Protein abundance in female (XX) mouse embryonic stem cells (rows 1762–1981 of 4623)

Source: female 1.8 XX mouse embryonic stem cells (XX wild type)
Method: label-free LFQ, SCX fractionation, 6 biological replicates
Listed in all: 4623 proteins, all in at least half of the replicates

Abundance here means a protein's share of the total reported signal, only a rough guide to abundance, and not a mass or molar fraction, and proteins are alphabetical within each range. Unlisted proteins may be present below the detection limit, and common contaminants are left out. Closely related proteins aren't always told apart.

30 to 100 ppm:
Long-chain-fatty-acid--CoA ligase 1 (Acsl1)
Aminoacylase-1 (Acy1)
Protein argonaute-2 (Ago2)
S-adenosylhomocysteine hydrolase-like protein 1 (Ahcyl1)
LIM domain-containing protein ajuba (Ajuba)
Ankyrin repeat and LEM domain-containing protein 2 (Ankle2)
AP-1 complex subunit gamma-1 (Ap1g1)
RNA helicase aquarius (Aqr)
ADP-ribosylation factor 6 (Arf6)
Tether containing UBX domain for GLUT4 (Aspscr1)
Outer mitochondrial transmembrane helix translocase (Atad1)
Endoplasmic reticulum transmembrane helix translocase (Atp13a1)
V-type proton ATPase subunit S1 (Atp6ap1)
V-type proton ATPase subunit d 1 (Atp6v0d1)
V-type proton ATPase subunit F (Atp6v1f)
Ataxin-2 (Atxn2)
2-oxoisovalerate dehydrogenase subunit alpha, mitochondrial (Bckdha)
2-oxoisovalerate dehydrogenase subunit beta, mitochondrial (Bckdhb)
Biorientation of chromosomes in cell division protein 1-like 1 (Bod1l)
Calpain-1 catalytic subunit (Capn1)
Cell cycle and apoptosis regulator protein 2 (Ccar2)
Coiled-coil domain-containing protein 25 (Ccdc25)
Cyclin-A2 (Ccna2)
CD81 antigen (Cd81)
Cyclin-dependent kinase 4 (Cdk4)
Cyclin-dependent kinase 9 (Cdk9)
Cofilin-2 (Cfl2)
CGG triplet repeat-binding protein 1 (Cggbp1)
Chromosome alignment-maintaining phosphoprotein 1 (Champ1)
Coiled-coil-helix-coiled-coil-helix domain containing 10 (Chchd10)
MICOS complex subunit Mic19 (Chchd3)
Serine/threonine-protein kinase Chk1 (Chek1)
Clathrin interactor 1 (Clint1)
Putative lipid scramblase CLPTM1 (Clptm1)
Clathrin light chain A (Clta)
Clathrin light chain B (Cltb)
CCR4-NOT transcription complex subunit 3 (Cnot3)
CCR4-NOT transcription complex subunit 9 (Cnot9)
Coronin-1B (Coro1b)
Cytochrome c oxidase subunit 6C (Cox6c)
Protein disulfide isomerase Creld2 (Creld2)
Cysteine and glycine-rich protein 1 (Csrp1)
Transcriptional repressor CTCF (Ctcf)
Procathepsin L (Ctsl)
Spliceosome-associated protein CWC27 homolog (Cwc27)
Cytochrome b5 (Cyb5a)
CXXC motif containing zinc binding protein (Czib)
Small ribosomal subunit protein mS29 (Dap3)
Putative hydrolase DDAH2 (Ddah2)
Protein DDI1 homolog 2 (Ddi2)
Probable ATP-dependent RNA helicase DDX10 (Ddx10)
ATP-dependent RNA helicase DHX8 (Dhx8)
Disks large homolog 1 (Dlg1)
Disks large-associated protein 5 (Dlgap5)
DnaJ homolog subfamily C member 11 (Dnajc11)
Dystonin (Dst)
Enoyl-CoA delta isomerase 1, mitochondrial (Eci1)
Eukaryotic initiation factor 4A-II (Eif4a2)
Elongator complex protein 2 (Elp2)
Ephrin type-A receptor 2 (Epha2)
GTPase Era, mitochondrial (Eral1)
ELKS/Rab6-interacting/CAST family member 1 (Erc1)
ERO1-like protein alpha (Ero1a)
Exocyst complex component 4 (Exoc4)
Exosome complex component CSL4 (Exosc1)
Exosome complex component RRP4 (Exosc2)
Exosome complex component RRP46 (Exosc5)
Exosome complex component RRP45 (Exosc9)
Protein FAM114A2 (Fam114a2)
Constitutive coactivator of PPAR-gamma-like protein 1 (FAM120A)
Protein FAM98A (Fam98a)
Fanconi anemia group I protein homolog (Fanci)
Fatty acyl-CoA reductase 1 (Far1)
Peptidyl-prolyl cis-trans isomerase FKBP8 (Fkbp8)
Gamma-aminobutyric acid receptor-associated protein-like 2 (Gabarapl2)
GTPase-activating protein and VPS9 domain-containing protein 1 (Gapvd1)
2-amino-3-ketobutyrate coenzyme A ligase, mitochondrial (Gcat)
Golgi to ER traffic protein 4 homolog (Get4)
Guanine nucleotide-binding protein subunit alpha-13 (Gna13)
Golgin subfamily A member 2 (Golga2)
Golgi reassembly-stacking protein 2 (Gorasp2)
Progranulin (Grn)
Glutathione S-transferase omega-1 (Gsto1)
Hepatoma-derived growth factor-related protein 2 (Hdgfl2)
E3 ubiquitin-protein ligase HECTD1 (Hectd1)
Isoleucine--tRNA ligase, mitochondrial (Iars2)
Protein Red (Ik)
Histone acetyltransferase KAT6B (Kat6b)
Kinesin-like protein KIF20B (Kif20b)
Kinetochore-associated protein 1 (Kntc1)
Laminin subunit alpha-1 (Lama1)
U6 snRNA-associated Sm-like protein LSm6 (Lsm6)
U6 snRNA-associated Sm-like protein LSm7 (Lsm7)
U6 snRNA-associated Sm-like protein LSm8 (Lsm8)
Leucine zipper protein 1 (Luzp1)
Mitogen-activated protein kinase 14 (Mapk14)
Neprilysin (Mme)
Large ribosomal subunit protein uL15m (Mrpl15)
Large ribosomal subunit protein mL49 (Mrpl49)
Small ribosomal subunit protein uS9m (Mrps9)
Metastasis-associated protein MTA1 (Mta1)
Unconventional myosin-Ib (Myo1b)
Myoferlin (Myof)
N-alpha-acetyltransferase 35, NatC auxiliary subunit (Naa35)
Nck-associated protein 1 (Nckap1)
Nucleoporin NDC1 (Ndc1)
NADH dehydrogenase [ubiquinone] 1 alpha subcomplex subunit 10, mitochondrial (Ndufa10)
NADH dehydrogenase [ubiquinone] 1 alpha subcomplex subunit 9, mitochondrial (Ndufa9)
Ribosome quality control complex subunit NEMF (Nemf)
Neuroguidin (Ngdn)
Na(+)/H(+) exchange regulatory cofactor NHE-RF1 (Nherf1)
Protein Niban 2 (Niban2)
NF-kappa-B-repressing factor (Nkrf)
Nucleolar complex protein 2 homolog (Noc2l)
U3 small nucleolar RNA-associated protein NOL7 (Nol7)
Polynucleotide 5'-hydroxyl-kinase NOL9 (Nol9)
Ribosome biogenesis protein NOP53 (Nop53)
Nuclear protein localization protein 4 homolog (Nploc4)
Sterol-4-alpha-carboxylate 3-dehydrogenase, decarboxylating (Nsdhl)
NEDD8 ultimate buster 1 (Nub1)
Nucleobindin-1 (Nucb1)
Origin recognition complex subunit 3 (Orc3)
Origin recognition complex subunit 4 (Orc4)
OTU domain-containing protein 4 (Otud4)
Platelet-activating factor acetylhydrolase IB subunit alpha1 (Pafah1b3)
Serine/threonine-protein kinase PAK 4 (Pak4)
Paralemmin-3 (Palm3)
PEST proteolytic signal-containing nuclear protein (Pcnp)
Pyruvate dehydrogenase protein X component, mitochondrial (Pdhx)
[Pyruvate dehydrogenase (acetyl-transferring)] kinase isozyme 3, mitochondrial (Pdk3)
PDZ and LIM domain protein 5 (Pdlim5)
Pyridoxal-dependent decarboxylase domain-containing protein 1 (Pdxdc1)
Xaa-Pro dipeptidase (Pepd)
Glycerol-3-phosphate phosphatase (Pgp)
PHD finger protein 3 (Phf3)
GPI-anchor transamidase (Pigk)
Serine/threonine-protein kinase N2 (Pkn2)
Pleckstrin homology domain-containing family A member 7 (Plekha7)
Pyridoxal phosphate homeostasis protein (Plpbp)
Mitochondrial-processing peptidase subunit alpha (Pmpca)
Mitochondrial-processing peptidase subunit beta (Pmpcb)
Peptidyl-prolyl cis-trans isomerase F, mitochondrial (Ppif)
Peptidyl-prolyl cis-trans isomerase H (Ppih)
Protein arginine N-methyltransferase 3 (Prmt3)
Exopolyphosphatase PRUNE1 (Prune1)
26S proteasome non-ATPase regulatory subunit 9 (Psmd9)
PSME3-interacting protein (Psme3ip1)
Paraspeckle component 1 (Pspc1)
Polypyrimidine tract-binding protein 3 (Ptbp3)
Small ribosomal subunit protein mS39 (Ptcd3)
Inactive tyrosine-protein kinase 7 (Ptk7)
Tyrosine-protein phosphatase non-receptor type 23 (Ptpn23)
Queuine tRNA-ribosyltransferase catalytic subunit 1 (Qtrt1)
RNA-binding protein 12 (Rbm12)
E3 ubiquitin-protein ligase RBX1 (Rbx1)
Replication factor C subunit 3 (Rfc3)
Serine/threonine-protein kinase RIO2 (Riok2)
Ribonuclease H2 subunit B (Rnaseh2b)
Ring finger protein 113A2 (Rnf113a2)
E3 ubiquitin-protein ligase RNF114 (Rnf114)
Aminopeptidase B (Rnpep)
Small ribosomal subunit protein uS14 (Rps29)
Ribosomal protein S6 kinase alpha-3 (Rps6ka3)
Pseudouridylate synthase RPUSD2 (Rpusd2)
Remodeling and spacing factor 1 (Rsf1)
RNA polymerase-associated protein RTF1 homolog (Rtf1)
RING1 and YY1-binding protein (Rybp)
Protein strawberry notch homolog 1 (Sbno1)
Secretory carrier-associated membrane protein 3 (Scamp3)
Protein SDA1 homolog (Sdad1)
Protein transport protein Sec61 subunit gamma (Sec61g)
Nucleoporin SEH1 (Seh1l)
Septin-6 (Septin6)
Swi5-dependent recombination DNA repair protein 1 homolog (Sfr1)
Sickle tail protein (Skt)
Solute carrier family 2, facilitated glucose transporter member 1 (Slc2a1)
Large neutral amino acids transporter small subunit 1 (Slc7a5)
STE20-like serine/threonine-protein kinase (Slk)
S1 RNA-binding domain-containing protein 1 (Srbd1)
Signal transducing adapter molecule 1 (Stam)
Spermatid perinuclear RNA-binding protein (Strbp)
ATP-dependent RNA helicase SUPV3L1, mitochondrial (Supv3l1)
FAST kinase domain-containing protein 4 (Tbrg4)
Very-long-chain enoyl-CoA reductase (Tecr)
Transcription factor A, mitochondrial (Tfam)
Tuftelin-interacting protein 11 (Tfip11)
THO complex subunit 5 homolog (Thoc5)
Protein timeless homolog (Timeless)
Mitochondrial import inner membrane translocase subunit TIM44 (Timm44)
Mitochondrial import inner membrane translocase subunit TIM50 (Timm50)
TIP41-like protein (Tiprl)
Transmembrane 9 superfamily member 4 (Tm9sf4)
Transmembrane emp24 domain-containing protein 10 (Tmed10)
Transmembrane protein 214 (Tmem214)
182 kDa tankyrase-1-binding protein (Tnks1bp1)
DNA topoisomerase 2-beta (Top2b)
DNA topoisomerase 3-beta-1 (Top3b)
Transformer-2 protein homolog alpha (Tra2a)
Transcription intermediary factor 1-alpha (Trim24)
tRNA (guanine(27)-N(2))-dimethyltransferase (Trmt1l)
tRNA (guanine(37)-N(1))-methyltransferase (Trmt5)
Transcription termination factor 2 (Ttf2)
Tubulin alpha-3 chain (Tuba3a)
Ubiquitin-conjugating enzyme E2 variant 1 (Ube2v1)
Ubiquitin-conjugating enzyme E2 Z (Ube2z)
Ubiquitin recognition factor in ER-associated degradation protein 1 (Ufd1)
Cytochrome b-c1 complex subunit 8 (Uqcrq)
Probable U3 small nucleolar RNA-associated protein 11 (Utp11)
Vacuolar ATPase assembly protein VMA22 (Vma22)
Intermembrane lipid transfer protein VPS13C (Vps13c)
Vacuolar protein sorting-associated protein 33A (Vps33a)
WD repeat-containing protein 82 (Wdr82)
WD and tetratricopeptide repeats protein 1 (Wdtc1)
Zinc finger CCCH domain-containing protein 18 (Zc3h18)
Zinc finger C3HC-type protein 1 (Zc3hc1)
Zinc finger CCHC domain-containing protein 8 (Zcchc8)
DBF4-type zinc finger-containing protein 2 homolog (Zdbf2)
Zinc finger protein 57 (Zfp57)
Box C/D snoRNA protein 1 (Znhit6)
Zinc finger Ran-binding domain-containing protein 2 (Zranb2)